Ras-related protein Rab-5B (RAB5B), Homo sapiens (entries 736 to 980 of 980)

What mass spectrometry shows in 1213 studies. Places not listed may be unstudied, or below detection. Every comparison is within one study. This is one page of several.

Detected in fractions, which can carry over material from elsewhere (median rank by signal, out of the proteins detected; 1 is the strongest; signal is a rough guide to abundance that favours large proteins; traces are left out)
IMR-90 cells, soluble fraction  no. 700 of 7100 (1 study)
A549 cells, late endosomes (Homo sapiens with Influenza A virus)  no. 720 of 7200 (1 study)
nasal epithelial cells, mucus  no. 540 of 4000 (1 study)
NGP cells, plasma membrane  no. 650 of 5500 (1 study)
BJ fibroblasts, protein aggregates  no. 340 of 1500 (1 study)
A549 cells, early endosomes (Homo sapiens with Influenza A virus)  no. 780 of 7400 (1 study)
bronchial epithelial cells, mucus  no. 580 of 4000 (1 study)
MCF10A cells, extracellular vesicles  no. 430 of 2100 (1 study)
Brodmann area 39 cortex, sarkosyl-insoluble fraction  no. 340 of 1200 (1 study)
brain microvascular endothelial cells, extracellular vesicles  no. 530 of 2900 (1 study)
HEK293 cells, mitochondria  no. 850 of 7000 (2 studies, 570 to 1100)
middle frontal gyrus, membranes  no. 420 of 1700 (1 study)
IMR-5 cells, plasma membrane  no. 690 of 4500 (1 study)
MOLM-13 cells, mitochondria  no. 480 of 2100 (1 study)
OMM2.5 cells, extracellular vesicles  no. 430 of 1600 (1 study)
neuroblastoma xenograft, plasma membrane  no. 710 of 4300 (1 study)
LAPC-4 cells, extracellular vesicles  no. 810 of 5600 (1 study)
ascites, extracellular vesicles  no. 590 of 2900 (1 study)
SH-SY5Y cells, plasma membrane  no. 770 of 4600 (1 study)
cerebral cortex, microvessels  no. 890 of 6100 (1 study)
angular gyrus, sarkosyl-insoluble fraction  no. 730 of 4000 (1 study)
fibroblasts, mitochondria-enriched membranes  no. 660 of 3100 (1 study)
NCCIT cells, membranes  no. 700 of 3400 (1 study)
white matter, extracellular vesicles  no. 720 of 3500 (1 study)
HEK293T cells, lysosomes  no. 650 of 2700 (1 study)
MDA-MB-231 cells, extracellular vesicles  no. 570 of 2100 (1 study)
vascular smooth muscle cells, extracellular vesicles  no. 800 of 3900 (1 study)
foreskin fibroblasts, cytoplasm  no. 990 of 5900 (1 study)
iPSC-derived astrocytes, extracellular vesicles (Homo sapiens with JC polyomavirus)  no. 790 of 3600 (1 study)
induced pluripotent stem cells, mitochondria-enriched membranes  no. 760 of 3300 (1 study)
iPSC-derived astrocytes, extracellular vesicles  no. 790 of 3600 (1 study)
H1299 cells, nuclear inclusions  no. 770 of 3300 (1 study)
rhabdomyosarcoma cells, membranes  no. 900 of 4500 (1 study)
virions (Human betaherpesvirus 5 with Homo sapiens)  no. 720 of 2800 (1 study)
engineered vascular tissue, soluble extract  no. 1300 of 8100 (1 study)
BEAS-2B cells, cytoplasm  no. 900 of 3800 (1 study)
virions (Zaire ebolavirus with Homo sapiens)  no. 840 of 3300 (1 study)
engineered vascular tissue, ECM-enriched extract (guanidine)  no. 1300 of 7800 (1 study)
HEK293F cells, microsomes  no. 900 of 3500 (1 study)
fibroblasts, organelles (Homo sapiens with Murine respirovirus)  no. 1300 of 6700 (1 study)
glioblastoma cells, mitochondria-associated membranes  no. 1400 of 7500 (1 study)
Kelly cells, plasma membrane  no. 920 of 3400 (1 study)
HEK293T cells, mitochondria  no. 850 of 2900 (1 study)
IMR-90 cells, insoluble fraction  no. 1400 of 7300 (1 study)
K562 cells, mitochondria  no. 920 of 3100 (1 study)
SHEP21N cells, membranes  no. 960 of 3200 (1 study)
fibroblasts, organelles  no. 1400 of 6700 (1 study)
metastatic melanoma tissue, extracellular vesicles  no. 1400 of 6000 (1 study)
U2OS cells, mitochondrial membranes  no. 1100 of 3600 (1 study)
SK-N-BE(2)-C cells, plasma membrane  no. 1200 of 4900 (1 study)
LNCaP cells, extracellular vesicles  no. 1100 of 3800 (1 study)
NBL-S cells, plasma membrane  no. 1300 of 4800 (1 study)
HEK293T cells, extracellular vesicles  no. 1200 of 4200 (1 study)
iPSC-derived cardiac fibroblast matrix, decellularized extracellular matrix  no. 1500 of 5700 (1 study)
MDA-MB-231 cells, membranes  no. 1300 of 4300 (1 study)
HEK293F cells, cytoplasm  no. 1500 of 5700 (1 study)

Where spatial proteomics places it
endoplasmic reticulum (UniProt gives cell membrane and early endosome membrane)  MRC-5 cells, THP-1 cells
cytoplasm (UniProt gives cell membrane and early endosome membrane)  MRC-5 cells

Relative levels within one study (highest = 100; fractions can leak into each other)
T47D cells 100, HCC1419 cells 80, MDA-MB-157 cells 63, MCF7 cells 62, down to CAL-51 cells 46
SUM185PE cells 100, MDA-MB-231 cells 64, HCC2157 cells 60, BT-549 cells 56, down to MDA-MB-468 cells 43
foreskin fibroblasts 100, embryoid bodies 47, induced pluripotent stem cells 33
foreskin fibroblasts 100, embryoid bodies 72, embryonic stem cells 53
foreskin fibroblasts 100, embryoid bodies 96, embryonic stem cells 54
THP-1 cells 100, PL-21 cells 74, HL-60 cells 63, NB4 cells 53, down to SKM-1 cells 10
SK-MEL-3 cells 100, G-361 cells 91, SK-MEL-1 cells 51, SH-4 cells 50, down to A375 cells 30
COG-LL-355h cells 100, MHH-CALL-3 cells 93, COG-LL-394h cells 89, COG-LL-319h cells 82, down to TANOUE cells 29
COR-L24 cells 100, TT cells 57, SU.86.86 cells 31, KYSE-270 cells 22
foreskin fibroblasts 100, 2102Ep cells 38, embryonic stem cells 30
iPSC-derived endothelial cells 100, HUVEC 98, induced pluripotent stem cells 27
fractions of trophectoderm stem cells: extracellular vesicles 100, nanovesicles 42, whole 22
SNU-387 cells 100, HLE cells 73, PLC/PRF/5 cells 72, Huh7 cells 70, down to Hep3B cells 34
AsPC-1 cells 100, Panc 10.05 cells 95, HPAC cells 79, SW1990 cells 47, down to PANC-1 cells 37
CaOV3 cells 100, OVSAHO cells 58, KURAMOCHI cells 47, SK-OV-3 cells 39, down to ES-2 cells 18
fractions of HEK293T cells: REEP5-positive ER membrane vesicles 100, microsomes 41, whole 27
fractions of HEK293T cells: SEC61b-positive ER membrane vesicles 100, microsomes 40, whole 20
fractions of MDA-MB-231 cells: small extracellular vesicles 100, large extracellular vesicles 53, blebbisomes 43, motile vesicles 35

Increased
6 Gy irradiation (48 h) vs untreated, in PBRM1 knockout cells [human 1BR3-hTERT immortalized fibroblasts]: 1.5× (n=2)
PeS-9 (4 µM, 48 h) vs DMSO vehicle [human 22Rv1 prostate cancer cells]: 1.5× (n=3)
term vs second trimester gestation [extracellular vesicles isolated from human amniotic fluid]: 1.6× (n=6)
osteogenic induction for 14 days vs growth medium (day 0), mock control cells [human ASC/TERT1 adipose-derived mesenchymal stem cells carrying an empty vector]: 1.6× (n=3)
bone marrow (immature) reticulocytes vs circulating reticulocytes [human bone marrow reticulocytes vs human circulating reticulocytes isolated from peripheral blood]: 1.8× (n=4)
day 70 vs day 0 of differentiation [human cerebral organoids derived from stem cells]: 1.4× (n=4)
day 120 vs day 0 of differentiation [human cerebral organoids derived from stem cells]: 1.5× (n=4)
1% O2 vs 20% O2 for 7 days [primary human coronary artery endothelial cells cultured for 7 days]: 1.7× (n=5)
cortical organoids (IDMA medium) vs undifferentiated iPSCs [10-week cortical organoids differentiated from human induced pluripotent stem cells vs human induced pluripotent stem cells (UCLiOO017-A-1 line)]: 3.1× (n=3)
cortical organoids (BrainPhys medium) vs undifferentiated iPSCs [10-week cortical organoids differentiated from human induced pluripotent stem cells vs human induced pluripotent stem cells (UCLiOO017-A-1 line)]: 3.1× (n=3)
Torin plus ATR inhibitor vs Torin alone [cultured human cells (FamB set)]: 1.4× (n=4)
120 days of differentiation vs undifferentiated stem cells [human neocortex-derived neuroepithelial stem cell cultures]: 2.5× (n=2)
embryoid bodies vs iPSCs [embryoid bodies differentiated from human hi12 iPSCs vs human hi12 induced pluripotent stem cells]: 1.4× (n=3)
embryoid body differentiation vs undifferentiated stem cells [embryoid bodies differentiated from human H9 embryonic stem cells vs human H9 embryonic stem cells]: 1.3× (n=3)
embryoid body differentiation vs undifferentiated stem cells [embryoid bodies differentiated from human HS980 embryonic stem cells vs human HS980 embryonic stem cells]: 1.7× (n=3)
orthochromatic stage vs polychromatophilic stage [FACS-sorted erythroid cells from in vitro differentiation of human CD34+ hematopoietic stem and progenitor cells]: 1.5× (n=4)
gefitinib-resistant HCC827/GR vs parental HCC827 [human HCC827 lung adenocarcinoma cells]: 1.6× (n=3)
TSPAN3 overexpression vs CD63 overexpression [extracellular vesicles from human HEK-293T cells]: 1.5× (n=3)
MG132 vs DMSO in cysteine-free medium [human HEK293T cells]: 2.2× (n=4)
day 12 of hepatogenic differentiation vs day 0 undifferentiated [human induced pluripotent stem cells undergoing hepatogenic differentiation]: 2.1× (n=4)
day 12 of HC3X differentiation vs day 0 undifferentiated [human induced pluripotent stem cells undergoing hepatogenic differentiation]: 2.1× (n=4)
day 20 of HC3X differentiation vs day 0 undifferentiated [human induced pluripotent stem cells undergoing hepatogenic differentiation]: 2.1× (n=4)
venetoclax-azacitidine resistant subline vs parental [human HL-60 acute myeloid leukemia cells]: 2.6× (n=4)
miR-940 overexpression vs control pre-miR transfection [human HT-1080 fibrosarcoma cells]: 1.6× (n=4)
ionizing radiation-induced senescence vs proliferating cells [human hTERT RPE-1 retinal pigment epithelial cells]: 2.1× (n=4)
Zika virus infection vs mock, in empty-vector control cells [human Huh7.5 hepatoma cells transduced with lentivirus]: 1.9× (n=4)
day 7 vs day 0 of differentiation [human imBMEP-A immortalized bone marrow erythroid progenitor cells]: 2.9× (n=8)
Inflachromene (5 days) vs untreated [proliferative early-passage human IMR90 lung fibroblasts]: 1.6× (n=3)
serum starvation (0.01% FBS, 1 day) vs complete medium [proliferative early-passage human IMR90 lung fibroblasts]: 1.8× (n=3)
induced hepatocytes vs iPSCs, both control [induced hepatocytes differentiated from human iPSCs in culture vs human induced pluripotent stem cells]: 5.6× (n=5)
Ngn2-induced neurons (18 days) vs hiPSCs [human hiPSC-derived Ngn2-induced neurons vs human hiPSCs]: 9.1× (n=2)
day 1 vs day 0 of neuronal differentiation [H9 human embryonic stem cells differentiating into induced neurons by NGN2 induction]: 1.4× (n=2)
day 2 vs day 0 of neuronal differentiation [H9 human embryonic stem cells differentiating into induced neurons by NGN2 induction]: 1.6× (n=2)
day 4 vs day 0 of neuronal differentiation [H9 human embryonic stem cells differentiating into induced neurons by NGN2 induction]: 1.8× (n=2)
day 6 vs day 0 of neuronal differentiation [H9 human embryonic stem cells differentiating into induced neurons by NGN2 induction]: 2.1× (n=2); this study has 3 more such comparisons
9 days of differentiation vs undifferentiated iPSCs [human iPSC-derived NGN2-induced glial-free excitatory neurons (igNeurons) differentiated from iPSCs]: 4.6× (n=3)
day 40 neurons vs undifferentiated iPSCs [human iPSC-derived NGN2-induced glial-free excitatory neurons (igNeurons) differentiated from iPSCs]: 5.2× (n=3)
day 7 of neuronal induction vs undifferentiated iPSCs [human iPSC-derived cells carrying doxycycline-inducible NGN2, cultured feeder-free]: 3.7× (n=3)
day 14 of neuronal induction vs undifferentiated iPSCs [human iPSC-derived cells carrying doxycycline-inducible NGN2, cultured feeder-free]: 3.7× (n=3)
day 60 vs day 5 of maturation, wild type [human iPSC-derived cardiomyocytes]: 3.5× (n=3)
day 60 vs day 5 of maturation, cTnC D65A mutant [human iPSC-derived cardiomyocytes]: 2.2× (n=3)
iPSC-derived endothelial cells (day 21) vs undifferentiated iPSCs [human iPSC-derived endothelial cells vs human induced pluripotent stem cells]: 3.5× (n=3)
day 17 of differentiation vs day 0 [human induced pluripotent stem cells differentiated into keratinocytes in culture]: 4.5× (n=5)
day 3 of neuronal differentiation vs undifferentiated iPSCs [human KOLF2.1J iPSCs differentiated into neurons in culture]: 2.2× (n=5)
day 7 of neuronal differentiation vs undifferentiated iPSCs [human KOLF2.1J iPSCs differentiated into neurons in culture]: 3.6× (n=5)
day 10 of neuronal differentiation vs undifferentiated iPSCs [human KOLF2.1J iPSCs differentiated into neurons in culture]: 4.5× (n=5)
day 14 of neuronal differentiation vs undifferentiated iPSCs [human KOLF2.1J iPSCs differentiated into neurons in culture]: 5.9× (n=5); this study has 2 more such comparisons
day 1 vs day 0 of doxycycline-induced NGN3 differentiation [human NGN3-inducible iPSC-derived neurons (NGN3m line) differentiated in culture]: 2× (n=3)
day 3 vs day 0 of doxycycline-induced NGN3 differentiation [human NGN3-inducible iPSC-derived neurons (NGN3m line) differentiated in culture]: 2.6× (n=3)
day 5 vs day 0 of doxycycline-induced NGN3 differentiation [human NGN3-inducible iPSC-derived neurons (NGN3m line) differentiated in culture]: 2.5× (n=3)
day 4 of differentiation vs day 0 iPSCs [human Ff-I01 iPSCs differentiated into hepatocyte-like cells in 2D culture]: 1.5× (n=2)
day 7 of differentiation vs day 0 iPSCs [human Ff-I01 iPSCs differentiated into hepatocyte-like cells in 2D culture]: 1.9× (n=3)
day 9 of differentiation vs day 0 iPSCs [human Ff-I01 iPSCs differentiated into hepatocyte-like cells in 2D culture]: 1.7× (n=3)
day 11 of differentiation vs day 0 iPSCs [human Ff-I01 iPSCs differentiated into hepatocyte-like cells in 2D culture]: 1.7× (n=3)
day 13 of differentiation vs day 0 iPSCs [human Ff-I01 iPSCs differentiated into hepatocyte-like cells in 2D culture]: 2.3× (n=3)
PMA vs untreated, in SNORD127-inactivated cells [human K562 cells with SNORD127 gene inactivated]: 2.3× (n=3)
PMA vs untreated, in SNORD98-inactivated cells [human K562 cells with SNORD98 gene inactivated]: 1.8× (n=4)
PMA vs untreated, in SNORD91A-inactivated cells [human K562 cells with SNORD91A gene inactivated]: 1.6× (n=4)
ATP6V1E1 knockdown vs non-targeting control [lysosomes isolated by Lyso-IP from human K562 CRISPRi cells (total lysosomal extract)]: 1.8× (n=3)
LIN28A overexpression vs empty vector [human K562 cells stably transduced with a lentiviral vector]: 1.5× (n=3)
differentiation day 3 (72 h) vs proliferating myoblasts (day -1) [immortalized human KM155C25 skeletal muscle satellite cells]: 1.4× (n=3)
differentiation day 4 (96 h) vs proliferating myoblasts (day -1) [immortalized human KM155C25 skeletal muscle satellite cells]: 1.4× (n=3)
10 nM R1881 vs ethanol vehicle [human LNCaP cells grown in charcoal-stripped serum medium]: 1.7× (n=3)
day 15 of differentiation vs day 0, wild type [human LUHMES cells differentiated towards neurons in culture]: 7.3× (n=3)
CL1-5 cell line vs CL1-0 cell line [membrane proteins from human lung adenocarcinoma cell lines]: 1.7× (n=3)
TGF-β1 (10 days) vs untreated [human MCF10A cells]: 1.4× (n=2)
long-term estrogen-deprived (LTED) vs parental, both serum-starved and unstimulated [human MCF7 breast cancer cells]: 1.6× (n=3)
long-term estrogen-deprived (LTED) cells in their own estrogen-free medium vs parental cells in normal medium [human MCF7 breast cancer cells]: 1.6× (n=3)
long-term estrogen deprivation vs parental regular medium [human MCF7 breast cancer cells]: 1.8× (n=3)
PLXNB2 siRNA knockdown vs control siRNA, both as clusters [human MDA-MB-231 breast cancer cells]: 1.6× (n=3)
palbociclib (7 days) vs DMSO, in serum-containing medium [human MDA-MB-231 breast cancer cells]: 1.9× (n=2)
palbociclib (7 days) vs DMSO, serum-free medium for the last 24 h [human MDA-MB-231 breast cancer cells]: 1.5× (n=3)
radioresistant vs parental (radiosensitive) [human MDA-MB-231 triple-negative breast cancer cells]: 1.6× (n=3)
doxycycline-induced EWSR1-FLI1 knockdown vs untreated [human MHH-ES-1 Ewing sarcoma cells with doxycycline-inducible EWSR1-FLI1 shRNA]: 1.8× (n=3)
100 nM crenolanib vs DMSO control [extracellular vesicles secreted by human MOLM-14 acute myeloid leukemia cells]: 1.4× (n=3)
10 nM crenolanib plus 50 nM HPI-1 vs DMSO control [extracellular vesicles secreted by human MOLM-14 acute myeloid leukemia cells]: 1.4× (n=3)
day 120 vs day 40 in hSYN1::dTomato+ neurons [hSYN1::dTomato-positive cells FACS-sorted from telencephalic organoids grown from human H9 dual reporter stem cells]: 1.3× (n=3)
doxycycline-induced CDS2 knockout vs DMSO vehicle [human OMM2.5 uveal melanoma cells expressing Cas9 with a doxycycline-inducible CDS2 sgRNA]: 1.6× (n=3)
RMC-7977 (168 h) vs DMSO [human PANC-1 pancreatic cancer cells]: 1.6× (n=3)
5 uM brequinar (24 h) vs DMSO [human PaTu-8988T pancreatic cancer cells]: 1.5× (n=3)
blood frozen at -80 °C for 21 days vs fresh, ultracentrifuged vesicles [erythrocyte membrane vesicles from human donor erythrocytes, purified by ultracentrifugation on a citrate cushion]: quantified only in purified EMVs, frozen (n=3)
day 3 vs day 0 of neuronal induction, 2D culture [human ReNcell neural stem cells differentiated into neurons]: 1.7× (n=2)
day 8 vs day 0 of neuronal induction, 2D culture [human ReNcell neural stem cells differentiated into neurons]: 2.5× (n=2)
day 18 vs day 0 of neuronal induction, 2D culture [human ReNcell neural stem cells differentiated into neurons]: 2.3× (n=2)
day 3 vs day 0 of neuronal induction, 3D culture [human ReNcell neural stem cells differentiated into neurons]: 1.6× (n=2); this study has 2 more such comparisons
palbociclib 6 days vs 2 days [human RPE1 cells arrested in G1 with palbociclib]: 1.5× (n=3)
differentiated vs undifferentiated, wild type [human SH-SY5Y neuroblastoma cells]: 1.5× (n=3)
retinoic acid in 10% FBS for 6 days vs undifferentiated [human SH-SY5Y neuroblastoma cells]: 2× (n=3)
retinoic acid then retinoic acid plus TPA in 10% FBS for 6 days vs undifferentiated [human SH-SY5Y neuroblastoma cells]: 1.8× (n=3)
retinoic acid in 3% FBS for 6 days vs undifferentiated [human SH-SY5Y neuroblastoma cells]: 2.2× (n=3)
periprosthetic joint infection vs non-infectious arthroplasty failure [sonicate fluid from arthroplasty components removed at revision surgery from people]: 2.3× (n=24)
hypoxia vs normoxia, both at pH 6.4 [human SW1222 colorectal cancer cells]: 1.7× (n=3)
acidic pH 6.4 vs pH 7.4, both in hypoxia [human SW1222 colorectal cancer cells]: 1.9× (n=3)
Sertoli cell only syndrome vs obstructive azoospermia with normal spermatogenesis [formalin-fixed paraffin-embedded testis biopsies from men with azoospermia]: 2.1× (n=9)
TNF plus cycloheximide (4 h) vs before treatment [culture supernatant of human THP-1 cells]: 1.7× (n=4)
chloroquine vs untreated [small extracellular vesicles from human triple-negative breast cancer cells]: 1.4× (n=3)
aging vs control [human WI-38 fibroblast cells]: 1.8×

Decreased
ZDHHC9 knockdown vs control shRNA [human 143B osteosarcoma cells]: 1.7× (n=3)
gemcitabine (20 nM, 24 h) vs untreated [human A375 melanoma cells]: 1.7× (n=3)
CR-1-31-B (10 nM, 36 h) vs DMSO [BRAF-inhibitor-resistant human A375R melanoma cells selected with PLX4032]: 1.5× (n=4)
influenza A virus infection (18 h) vs mock [human A549 cells]: 2.1× (n=3)
EBV infection (4 days) vs uninfected [primary B cells isolated from human peripheral blood and cultured]: 1.3× (n=3)
colon tumour vs non-tumour mucosa [extracellular vesicles isolated from the interstitium of human colon tissue]: 1.8× (n=10)
primary colorectal cancer tumour vs normal colon tissue [formalin-fixed paraffin-embedded tissue from colorectal cancer patients]: 1.6× (n=16)
primary colorectal carcinoma vs normal adjacent mucosa [colon tissue of patients with metastatic colorectal cancer]: 5.2× (n=4)
BRG1 knockout after 8 months vs early time point [human HCT116 colorectal cancer cells]: 1.4× (n=2)
HNF4A DNA-binding domain deletion vs wild type, at day 9 [hepatic progenitor cells (day 9 of differentiation) derived from human embryonic stem cells]: 1.8× (n=4)
25 µM mitragynine (24 h) vs DMSO vehicle [human HT-29 colorectal adenocarcinoma cells]: 1.6× (n=5)
iPSC 201B7 vs parental dermal fibroblasts [human induced pluripotent stem cells 201B7 vs human dermal fibroblasts HDF1388 in culture]: 5.3× (n=3)
aneurysm tissue without thrombus vs control aorta [infrarenal abdominal aorta tissue from human adults]: 2.4× (n=5)
Crohn's disease vs healthy control [intestinal biopsies (ileum or colon) from newly diagnosed, treatment-naive patients and healthy controls]: 1.8× (n=67)
passage 0 vs day 17 of differentiation [human induced pluripotent stem cells differentiated into keratinocytes in culture]: 1.7× (n=5)
day 21 of differentiation vs day 0 iPSCs [human Ff-I01 iPSCs differentiated into hepatocyte-like cells in 2D culture]: 1.7× (n=3)
chronic BRAF-inhibitor resistant vs parental, both DMSO-treated [human K029A melanoma cells]: 1.7× (n=3)
CASP3 shRNA vs scrambled shRNA, 3 days after transduction [human MDA-MB-231 breast cancer cells]: 1.4× (n=2)
CX-5461 (18 h) vs untreated [human MDA-MB-231 breast cancer cells]: 1.5× (n=5)
vemurafenib-resistant vs vemurafenib-sensitive parental cells [human RKO colon carcinoma cells]: 1.6× (n=7)
chronic vs acute stimulation at day 6 [in vitro stimulated primary human T cells]: 2.8× (n=3)
temozolomide for 3 days vs untreated [human U251 glioblastoma cells under continuous temozolomide treatment]: 2.4× (n=5)
temozolomide for 6 days vs untreated [human U251 glioblastoma cells under continuous temozolomide treatment]: 4× (n=5)
temozolomide for 10 days vs untreated [human U251 glioblastoma cells under continuous temozolomide treatment]: 1.9× (n=5)
recipients 4 weeks after transplantation vs donors before transplantation [urine of people in living kidney transplantation]: 1.9× (n=23)
reconditioning with whole blood vs decellularized [tissue-engineered human veins]: 1.6× (n=15)

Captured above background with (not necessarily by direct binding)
calnexin-HA pull-down vs untagged-cell pull-down, mock-infected [anti-HA pull-downs of ER-enriched post-mitochondrial fractions from human A549 cells]: 2.2× (n=6)
CLN3-HA pull-down in complete medium vs control pull-down [anti-HA immunoprecipitates from human ARPE19 cells with doxycycline-inducible CLN3-HA]: 3.4× (n=3)
CLN3-HA pull-down under starvation vs control pull-down [anti-HA immunoprecipitates from human ARPE19 cells with doxycycline-inducible CLN3-HA]: 2.7× (n=3)
PIH1D1 BioID vs EGFP BioID, with FBS [streptavidin pull-downs of BioID-labelled proteins from human Flp-In T-REx 293 cells]: quantified only in PIH1D1 FBS (n=3)
FLAG-ACAD11 pull-down vs empty vector control pull-down [anti-FLAG pull-downs from human HEK293 cells]: 3.2× (n=5)
DOR-APEX2 pull-down vs cytoplasmic GFP-APEX2 pull-down, both with non-targeting siRNA [streptavidin pull-downs of APEX2-biotinylated proteins from human HEK293 Flp-In cells]: 2.8× (n=3)
LYN-miniTurbo pull-down vs GFP-miniTurbo, both DMSO [streptavidin pull-downs of miniTurbo proximity labelling in human Flp-In T-REx 293 cells]: 4.3× (n=3)
RIPK2-miniTurbo pull-down vs GFP-miniTurbo, both DMSO [streptavidin pull-downs of miniTurbo proximity labelling in human Flp-In T-REx 293 cells]: 2.4× (n=3)
EGFP-MAST1 truncation mast168 pull-down vs EGFP alone [GFP-Trap pull-downs from human HEK293 cells overexpressing EGFP-tagged constructs]: quantified only in MAST1 trunc 168 (n=3)
endosome APEX2 (2xFYVE) vs cytosolic APEX2 (NES) [streptavidin pull-downs of APEX2-biotinylated proteins from human HEK293T cells]: 2.6× (n=3)
late endosome/lysosome APEX2 (LAMTOR1) vs cytosolic APEX2 (NES) [streptavidin pull-downs of APEX2-biotinylated proteins from human HEK293T cells]: 2.2× (n=3)
STAT1-TurboID vs TurboID-GFP, no IFN-α2 [streptavidin pull-downs of biotinylated proteins from human MRC-5/hTERT lung fibroblasts expressing TurboID fusions]: quantified only in STAT1 0 min (n=3)
STAT1-TurboID vs TurboID-GFP, both with IFN-α2 for 20 min [streptavidin pull-downs of biotinylated proteins from human MRC-5/hTERT lung fibroblasts expressing TurboID fusions]: quantified only in STAT1 20 min (n=3)
StcE E447D pull-down vs unenriched lysate [StcE E447D mucin pull-downs from human OVCAR-3 ovarian cancer cell lysate vs human OVCAR-3 ovarian cancer cell lysate]: 12× (n=3)
StcE E447D pull-down vs unenriched lysate [StcE E447D mucin pull-downs from human SK-BR-3 breast cancer cell lysate vs human SK-BR-3 breast cancer cell lysate]: 14× (n=3)

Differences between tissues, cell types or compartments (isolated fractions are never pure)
embryonal carcinoma cells vs foreskin fibroblasts [Homo sapiens]: 2.4× lower (n=3)
density fraction 4 (endo-lysosomal-enriched EVs) vs fraction 1 (plasma membrane-enriched EVs) [extracellular vesicles isolated by density gradient from postmortem brain tissue of individuals with Alzheimer's disease]: 1.7× lower (n=8)
density fraction 7 (mitochondria-enriched EVs) vs fraction 4 (endo-lysosomal-enriched EVs) [extracellular vesicles isolated by density gradient from postmortem brain tissue of individuals with Alzheimer's disease]: 1.9× lower (n=8)
density fraction 8 vs fraction 1 [extracellular vesicles isolated by density gradient from postmortem brain tissue of individuals with Alzheimer's disease]: 2.2× lower (n=5)
immune-enriched vs tumor-enriched cellular neighborhood [archival FFPE triple-negative breast cancer tissue, laser-microdissected cellular neighborhoods]: 1.9× higher (n=4)
CD8+ T cells vs B cells [Homo sapiens]: 1.6× lower (n=4)
embryonic stem cells vs foreskin fibroblasts [Homo sapiens]: 3.2× lower (n=3)
fibroblasts vs iPSCs [Homo sapiens]: 3.1× higher (n=3)
foreskin fibroblasts vs H9 embryonic stem cells [Homo sapiens]: 1.8× higher (n=3)
foreskin fibroblasts vs HS980 embryonic stem cells [Homo sapiens]: 1.8× higher (n=3)
nuclear vs cytoplasmic fraction, mock-infected [Homo sapiens foreskin fibroblasts]: 2.8× lower (n=3)
HBMEC/ciB vs hCMEC/D3 plasma membrane [Homo sapiens plasma membrane]: 1.7× lower (n=3)
nuclear fraction vs cytoplasmic fraction [Homo sapiens HEK293F cells]: 2.2× lower (n=4)
microsomes vs cell lysate [human HEK293T cells expressing cleavable epitope-tagged SEC61b]: 1.9× higher (n=3)
HUVECs vs iPSCs [Homo sapiens]: 3.5× higher (n=3)
neurites vs somata, wild-type ZNF804A [Homo sapiens iPSC-derived cortical neurons]: 2.3× higher (n=5)
100,000 g pellet vs 10,000 g pellet [extracellular vesicles from conditioned medium of human Jurkat cells]: 2.2× higher (n=3)
KURAMOCHI vs NIHOVCAR3 cells [Homo sapiens]: 1.7× higher (n=6)
KURAMOCHI vs CAOV3 cells [Homo sapiens]: 2.1× lower (n=6)
liver sinusoidal endothelial cells vs hepatocytes [Homo sapiens]: 2.9× lower (n=3)
MoVes vs small EVs [extracellular vesicles from human MDA-MB-231 breast cancer cells]: 2.7× lower (n=3)
extracellular vesicle fraction vs soluble factor fraction [serum-free conditioned medium of human MRC5 lung fibroblasts]: 3.1× higher (n=5)
large EVs vs small EVs, both from non-demented controls [Homo sapiens prefrontal cortex]: 4× lower (n=3, technical repeats)
small extracellular vesicles vs cell lysate [human SW620 colorectal cancer cells]: quantified only in SW620 sEV (n=3)
large extracellular vesicles vs cell lysate [human SW620 colorectal cancer cells]: quantified only in SW620 lEV (n=3)
small membrane-bound remnants vs cell lysate [human SW620 colorectal cancer cells]: quantified only in SW620 sMB-R (n=3)
extracellular vesicles vs whole cell lysate [Homo sapiens trophectoderm stem cells]: 4.6× higher (n=6)
type 2 vs type 1 fibres, before training [Homo sapiens]: 1.6× lower (n=4)

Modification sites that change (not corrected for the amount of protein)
S123 phosphorylation (P61020): 10% serum (10 min) vs untreated [human DLD-1 cells]: 18× lower (n=4)
S205 phosphorylation (P61020): additional 10% serum (10 min) vs untreated [human SU-DHL-4 cells]: 100× higher (n=4)